## Proteins co-purifying with wild-type NOD2 from human HEK293T cells, compared with an RFP control

NOD2 is a cytosolic sensor of muramyl dipeptide, a fragment of bacterial cell wall peptidoglycan. When activated, it recruits the kinase RIPK2 and switches on NF-κB-driven inflammatory signalling, and NOD2 variants are a major genetic risk factor for inflammatory bowel disease. FLAG-tagged wild-type NOD2 was overexpressed in human HEK293T cells and pulled down with anti-FLAG beads. Co-purifying proteins were compared with those from control cells expressing RFP.

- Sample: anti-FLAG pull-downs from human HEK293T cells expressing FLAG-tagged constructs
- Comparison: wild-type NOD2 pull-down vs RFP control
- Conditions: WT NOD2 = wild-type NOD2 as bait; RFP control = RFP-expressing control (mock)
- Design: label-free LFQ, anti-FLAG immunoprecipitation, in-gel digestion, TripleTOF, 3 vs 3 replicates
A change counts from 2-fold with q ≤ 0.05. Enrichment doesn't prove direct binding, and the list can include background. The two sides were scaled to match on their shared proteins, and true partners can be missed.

Of 67 proteins compared, 33 were enriched.

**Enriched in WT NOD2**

| symbol | accession | description | factor | consistent replicates |
| --- | --- | --- | --- | --- |
| NOD2 | Q9HC29 | Nucleotide-binding oligomerization domain-containing protein 2 | 5500x | 3/3 |
| USP15 | Q9Y4E8 | Ubiquitin carboxyl-terminal hydrolase 15 | 70x | 2/2 |
| PRKDC | P78527 | DNA-dependent protein kinase catalytic subunit | 24x | 2/2 |
| HSPA1B/HSPA1A | P0DMV9 | Heat shock 70 kDa protein 1B | 11x | 3/3 |
| ATP5F1A | P25705 | ATP synthase F(1) complex subunit alpha, mitochondrial | 10x | 2/2 |
| HSPA8 | P11142 | Heat shock cognate 71 kDa protein | 7.6x | 3/3 |
| SLC25A6 | P12236 | ADP/ATP translocase 3 | 6.3x | 2/2 |
| CAD | P27708 | Multifunctional protein CAD | 6.3x | 2/2 |
| SLC25A5 | P05141 | ADP/ATP translocase 2 | 5.9x | 3/3 |
| HSPA6 | P17066 | Heat shock 70 kDa protein 6 | 5.8x | 2/2 |
| RPS27A/UBA52 | P62979 | Ubiquitin-ribosomal protein eS31 fusion protein | 5x | 2/2 |
| TUBA1B/TUBA4A | P68363 | Tubulin alpha-1B chain | 4.9x | 3/3 |
| TUBB4B/TUBB4A | P68371 | Tubulin beta-4B chain | 3.2x | 2/2 |
| VIM | P08670 | Vimentin | 2.4x | 2/2 |

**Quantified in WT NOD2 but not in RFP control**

| gene | protein id | protein | replicates detected |
| --- | --- | --- | --- |
| ERBIN | Q96RT1 | Erbin | 3/3 |
| SORT1 | Q99523 | Sortilin | 3/3 |
| ALDH3A2 | P51648 | Aldehyde dehydrogenase family 3 member A2 | 3/3 |
| ATAD3A | Q9NVI7 | ATPase family AAA domain-containing protein 3A | 3/3 |
| B4E106 | B4E106 | Monocarboxylate transporter 1 | 3/3 |
| ATP5F1B | P06576 | ATP synthase F(1) complex subunit beta, mitochondrial | 3/3 |
| IRS4 | O14654 | Insulin receptor substrate 4 | 3/3 |
| DNAJC10 | Q8IXB1 | DnaJ homolog subfamily C member 10 | 3/3 |
| AIFM1 | O95831 | Apoptosis-inducing factor 1, mitochondrial | 3/3 |
| ATP2A2 | P16615 | Sarcoplasmic/endoplasmic reticulum calcium ATPase 2 | 3/3 |
| IMMT | Q16891 | MICOS complex subunit MIC60 | 3/3 |
| HACD3 | Q9P035 | Very-long-chain (3R)-3-hydroxyacyl-CoA dehydratase 3 | 3/3 |
| SLC25A13 | Q9UJS0 | Electrogenic aspartate/glutamate antiporter SLC25A13, mitochondrial | 3/3 |
| RPN1 | P04843 | Dolichyl-diphosphooligosaccharide--protein glycosyltransferase subunit 1 | 3/3 |
| TMED10 | P49755 | Transmembrane emp24 domain-containing protein 10 | 3/3 |
| THEM6 | Q8WUY1 | Protein THEM6 | 3/3 |
| SLC25A11 | Q02978 | Mitochondrial 2-oxoglutarate/malate carrier protein | 3/3 |
| RPS27 | P42677 | Small ribosomal subunit protein eS27 | 3/3 |
| MATR3 | P43243 | Matrin-3 | 3/3 |

Besides the bait, the deubiquitinase USP15, DNA-PK catalytic subunit and HSP70-family chaperones are among the most enriched proteins. CAD and vimentin, both previously reported NOD2 partners, are also higher. Mitochondrial carriers and ATP synthase subunits often stick nonspecifically to affinity beads, and overexpression in HEK293T cells may not reflect binding at endogenous levels.